Protein FAM3A (FAM3A) in Homo sapiens

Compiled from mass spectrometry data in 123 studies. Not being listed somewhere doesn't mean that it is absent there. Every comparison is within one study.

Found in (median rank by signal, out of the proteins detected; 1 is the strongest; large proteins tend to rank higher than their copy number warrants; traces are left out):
- MDA-MB-468 cells	rank 3400 of 11000 (1 study)
- coronary artery smooth muscle cells	rank 2300 of 3400 (1 study)
- LNCaP AI cells	rank 3300 of 6700 (1 study)
- HFFF2 cells	rank 3400 of 6700 (1 study)
- HFFF2 cells (Homo sapiens with Human betaherpesvirus 5)	rank 3500 of 6800 (1 study)
- PEO1 cells	rank 3600 of 6300 (1 study)
- HFFF-TERT fibroblasts (Homo sapiens with Human betaherpesvirus 5)	rank 3600 of 6200 (1 study)
- SK-MEL-28 cells	rank 4800 of 11000 (1 study)
- HEK293T cells	rank 4300 of 8600 (3 studies, 1900 to 6100)
- OV231 cells	rank 3900 of 7200 (1 study)
- iPSC-derived cardiomyocytes	rank 4400 of 8800 (2 studies, 3100 to 5600)
- mesenchymal stem cells	rank 3900 of 6800 (1 study)
- KM12 cells	rank 3900 of 6700 (1 study)
- HMC3 cells	rank 4300 of 8100 (2 studies, 4000 to 4600)
- HFFF-TERT fibroblasts (Homo sapiens with Vaccinia virus)	rank 3700 of 5800 (1 study)
- MIA PaCa-2 cells	rank 4500 of 8600 (1 study)
- cancer-associated fibroblasts	rank 3900 of 6400 (1 study)
- skin organoid epidermis	rank 4200 of 7100 (1 study)
- induced pluripotent stem cells	rank 4900 of 9600 (3 studies, 4200 to 5200)
- PANC-1 cells	rank 4500 of 7800 (3 studies, 1100 to 5500)
- cancer cell lines	rank 4100 of 6600 (1 study)
- iPSC-derived dopaminergic neurons	rank 4800 of 8800 (1 study)
- OVCAR-3 cells	rank 4400 of 7300 (1 study)
- Jurkat cells	rank 4600 of 7900 (2 studies, 4100 to 5100)
- embryoid bodies	rank 5100 of 9500 (1 study)
- HUVEC	rank 4600 of 7700 (2 studies, 4200 to 5000)
- MCF-7 cells	rank 4600 of 7600 (6 studies, 2700 to 5300)
- induced hepatocytes	rank 4000 of 5900 (1 study)
- EBC-1 cells	rank 4400 of 7100 (1 study)
- mesangial cells	rank 4400 of 6800 (1 study)
- T-REx-293 cells	rank 5100 of 8900 (1 study)
- articular chondrocytes	rank 4600 of 7200 (1 study)
- K562 cells	rank 4600 of 7200 (6 studies, 2300 to 5500)
- KM12C cells	rank 4500 of 6800 (1 study)
- intestinal organoid monolayers (Homo sapiens with microbial community)	rank 4400 of 6300 (1 study)
- Merkel cell carcinoma xenograft tumor (Homo sapiens with Mus musculus)	rank 5700 of 11000 (1 study)
- iPSC-derived endothelial cells	rank 4500 of 6700 (1 study)
- BT-549 cells	rank 4700 of 7200 (2 studies, 4600 to 4700)
- NCI-H1975 cells	rank 4900 of 7900 (1 study)
- SW480 cells	rank 5100 of 8500 (3 studies, 2100 to 6300)
- MCF10A cells	rank 4400 of 6300 (1 study)
- HEK293 cells	rank 4900 of 7700 (5 studies, 3700 to 5600)
- AML cells	rank 4500 of 6600 (1 study)
- SW1463 cells	rank 5200 of 8600 (1 study)
- A549 cells	rank 4900 of 7700 (8 studies, middle half 4400 to 5400)
- N/TERT-1 keratinocytes	rank 4700 of 6900 (1 study)
- iPSC-derived macrophages	rank 5400 of 9100 (1 study)
- BT-20 cells	rank 5100 of 8100 (1 study)
- embryonic stem cells	rank 5100 of 7900 (2 studies, 4800 to 5400)
- HAP1 cells	rank 5200 of 7800 (4 studies, 4200 to 6200)
- HT-29 cells	rank 5200 of 8000 (2 studies, 4700 to 5700)
- LNCaP cells	rank 5100 of 7700 (2 studies, 4600 to 5700)
- NCI-H2030 cells	rank 5200 of 7900 (1 study)
- 1321N1 cells	rank 6100 of 11000 (1 study)
- Huh7 cells	rank 5600 of 9100 (2 studies, 4400 to 6800)
- BLM cells	rank 5200 of 7700 (1 study)
- THP-1 macrophages (Homo sapiens with Vaccinia virus)	rank 5000 of 7200 (1 study)
- foreskin fibroblasts	rank 5600 of 8800 (1 study)
- MDA-MB-231 cells	rank 5800 of 9500 (2 studies, 5100 to 6500)
- MCF7 and T47D cells	rank 5200 of 7400 (1 study)
- SK-MEL-2 cells	rank 5400 of 8000 (1 study)
- SH-SY5Y cells	rank 5600 of 8400 (1 study)
- OPM-2 cells	rank 5500 of 8100 (1 study)
- A431 cells	rank 5400 of 7900 (1 study)
- LPS141 cells	rank 5600 of 8200 (1 study)
- LS1034 cells	rank 5500 of 7900 (1 study)
- Mast97 cells	rank 5800 of 8700 (1 study)
- colorectal tumor	rank 6500 of 10000 (1 study)
- head and neck squamous cell carcinoma tumor	rank 6300 of 9200 (1 study)
- prostate cancer cells	rank 6700 of 9600 (1 study)

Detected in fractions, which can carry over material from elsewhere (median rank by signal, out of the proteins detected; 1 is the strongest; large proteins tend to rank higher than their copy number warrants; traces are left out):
- HEK293T cells, extracellular vesicles	rank 520 of 2500 (1 study)
- K562 cells, mitochondria insoluble fraction	rank 780 of 2700 (1 study)
- SK-N-AS cells, plasma membrane	rank 1200 of 4400 (1 study)
- A549 cells, early endosomes (Homo sapiens with Influenza A virus)	rank 2000 of 7400 (1 study)

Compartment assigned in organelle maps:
- golgi apparatus (UniProt gives secreted)	liver, HEK293 cells, SGBS adipocytes, CFBE41o- cells
- Golgi apparatus (UniProt gives secreted)	U2OS cells, CFBE41o- cells

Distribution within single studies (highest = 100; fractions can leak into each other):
- Kasumi-10 cells 100, MOLT-17 cells 87, MOLT-16 cells 79, PEER cells 77, down to 380 cells 36
- HEK293T cells 100, CAL-33 cells 45, Jurkat cells 26, SK-N-AS cells 17
- MCF7 cells 100, NCI-H1975 cells 58, K562 cells 51, NCI-H2030 cells 46, down to SK-MEL-147 cells 23
- fractions of MDA-MB-231 cells: motile vesicles 100, large extracellular vesicles 55, blebbisomes 31, small extracellular vesicles 18

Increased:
- gemcitabine plus JNK-IN-8 vs gemcitabine alone, in human A375 melanoma cells: 2.9-fold (n=3)
- PHD2 and GSTP1 double knockout vs control, in human HT29 colorectal cancer cells: 1.6-fold (n=3)
- 10 µM DUBTAC A1 (48 h) vs DMSO, in human Huh7 cells: 2-fold (n=3)
- replicative senescent vs proliferative, in NP-40-insoluble fraction of human IMR90 lung fibroblasts: 1.5-fold (n=4)
- Inflachromene (5 days) vs untreated, in proliferative early-passage human IMR90 lung fibroblasts: 1.6-fold (n=3)
- replicative senescence vs proliferative cells, in human IMR90 lung fibroblasts: 1.6-fold (n=4)
- day 1 vs day 0 of neuronal differentiation, in H9 human embryonic stem cells differentiating into induced neurons by NGN2 induction: 1.6-fold (n=2)
- iPSC 201B7 vs parental dermal fibroblasts, in human induced pluripotent stem cells 201B7 vs human dermal fibroblasts HDF1388 in culture: 4.3-fold (n=3)
- day 17 of differentiation vs day 0, in human induced pluripotent stem cells differentiated into keratinocytes in culture: 1.7-fold (n=5)
- day 7 of differentiation vs day 0 iPSCs, in human Ff-I01 iPSCs differentiated into hepatocyte-like cells in 2D culture: 2.2-fold (n=3)
- day 9 of differentiation vs day 0 iPSCs, in human Ff-I01 iPSCs differentiated into hepatocyte-like cells in 2D culture: 1.8-fold (n=3)
- day 11 of differentiation vs day 0 iPSCs, in human Ff-I01 iPSCs differentiated into hepatocyte-like cells in 2D culture: 1.5-fold (n=3)
- day 13 of differentiation vs day 0 iPSCs, in human Ff-I01 iPSCs differentiated into hepatocyte-like cells in 2D culture: 1.9-fold (n=3); this study has 2 more such comparisons
- ATP6V1E1 knockdown vs non-targeting control, in lysosomes isolated by Lyso-IP from human K562 CRISPRi cells (total lysosomal extract): 2.1-fold (n=3)
- LNCaP prostate cancer cells vs benign RWPE-1 cells, both in MEM, in human LNCaP prostate cancer cells vs human RWPE-1 benign prostate epithelial cells: 2-fold (n=3)
- 10 nM R1881 vs ethanol vehicle, in human LNCaP cells grown in charcoal-stripped serum medium: 2-fold (n=3)
- TGF-β1 (10 days) vs untreated, in human MCF10A cells: 1.5-fold (n=2)
- tamoxifen-resistant (TAMR) vs parental, both serum-starved and unstimulated, in human MCF7 breast cancer cells: 2.7-fold (n=3)
- long-term estrogen-deprived (LTED) cells in their own estrogen-free medium vs parental cells in normal medium, in human MCF7 breast cancer cells: 1.6-fold (n=3)
- tamoxifen-resistant (TAMR) cells with 4-hydroxytamoxifen vs parental cells in normal medium, in human MCF7 breast cancer cells: 2.1-fold (n=3)
- palbociclib (7 days) vs DMSO, in serum-containing medium, in human MDA-MB-231 breast cancer cells: 1.3-fold (n=2)
- DOT1L inhibitor plus EZH2 inhibitor vs DMSO, in human OCI-Ly8 diffuse large B cell lymphoma cells: 1.6-fold (n=4)
- sotorasib (5 days) vs DMSO, in human pancreatic ductal adenocarcinoma cells: 2.4-fold (n=3)
- JWJ-01-306 (5 days) vs DMSO, in human pancreatic ductal adenocarcinoma cells: 2.2-fold (n=3)
- JNJ-64619178 plus indisulam (96 h) vs DMSO, in human PSN1 pancreatic cancer cells: 1.6-fold (n=8)
- DOT1L inhibitor plus EZH2 inhibitor vs DMSO, in human SU-DHL-6 diffuse large B cell lymphoma cells: 1.5-fold (n=4)
- 2% DMSO vs N2B27 medium without DMSO, in human naive pluripotent stem cells differentiated in 2D culture toward trophectoderm: 1.6-fold

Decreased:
- TGS1 knockdown vs control shRNA, in human acute myeloid leukaemia cells: 1.6-fold (n=3)
- osteogenic induction for 14 days vs growth medium (day 0), mock control cells, in human ASC/TERT1 adipose-derived mesenchymal stem cells carrying an empty vector: 2.8-fold (n=3)
- polychromatophilic stage vs late basophilic stage, in FACS-sorted erythroid cells from in vitro differentiation of human CD34+ hematopoietic stem and progenitor cells: 1.5-fold (n=4)
- orthochromatic stage vs polychromatophilic stage, in FACS-sorted erythroid cells from in vitro differentiation of human CD34+ hematopoietic stem and progenitor cells: 1.8-fold (n=4)
- auxin-induced UPF1 depletion (24 h) vs DMSO, in human HCT116 cells with auxin-inducible degron-tagged UPF1: 1.6-fold (n=4)
- hypoxia (1% O2, 1 week) vs normoxia (21% O2), in human HEK293 wild-type cells: 2-fold (n=3)
- chronic heat stress 39 °C for 1 day vs 37 °C, Hsp90α knockout, in human HEK293T cells: 1.9-fold (n=3)
- chronic heat stress 39 °C for 1 day vs 37 °C, Hsp90β knockout, in human HEK293T cells: 1.6-fold (n=3)
- Ngn2-induced neurons (18 days) vs hiPSCs, in human hiPSC-derived Ngn2-induced neurons vs human hiPSCs: 4.1-fold (n=2)
- day 7 of neuronal differentiation vs undifferentiated iPSCs, in human KOLF2.1J iPSCs differentiated into neurons in culture: 1.8-fold (n=5)
- palbociclib (7 days) vs DMSO, in serum-free culture medium of human MDA-MB-231 breast cancer cells: 1.6-fold (n=3)
- ZNF217 knockout vs wild type, in human RC-K8 lymphoma cell clones: 1.4-fold (n=4)
- SW620 vs SW480 cells, in human SW620 colorectal adenocarcinoma cells vs human SW480 colorectal adenocarcinoma cells: 1.5-fold (n=3)

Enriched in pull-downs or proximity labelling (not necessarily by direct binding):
- RP11-433J24.5 microprotein pull-down vs FLAG control, in anti-FLAG pull-downs from human cells expressing FLAG-tagged constructs: quantified only in RP11-433J24.5 bait (n=3)
- GPER1-APEX2 proximity labelling vs APEX2-NES control, in streptavidin pull-downs of biotinylated proteins from human HEK293T cells transiently expressing APEX2 fusion proteins: quantified only in GPER1-APEX2 (n=3)
- GPER1-APEX2 with estradiol vs APEX2-NES control, in streptavidin pull-downs of biotinylated proteins from human HEK293T cells transiently expressing APEX2 fusion proteins: quantified only in GPER1-APEX2 + E2 (n=3)
- PLD3-FLAG pull-down vs untagged PLD3 control, in anti-FLAG pull-downs from human HEK293T cells co-expressing PLD3 and FICD: quantified only in PLD3-FLAG bait (n=3)
- EMC1-myc (Bpa variants) pull-down vs empty vector control, in anti-myc pull-downs from human HEK293T cells: quantified only in EMC1-myc Bpa (n=4)

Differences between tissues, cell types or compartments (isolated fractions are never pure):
- late vs early endosomes, infected without amphotericin B, in Homo sapiens A549 cells: 2-fold lower (n=3)
- nucleus vs cytosol, resting cells, in Homo sapiens CD4+ T cells: 1.4-fold higher (n=3)
- nuclear vs cytoplasmic fraction, mock-infected, in Homo sapiens foreskin fibroblasts: 2.9-fold higher (n=3)
- MoVes vs small EVs, in extracellular vesicles from human MDA-MB-231 breast cancer cells: 5.8-fold higher (n=3)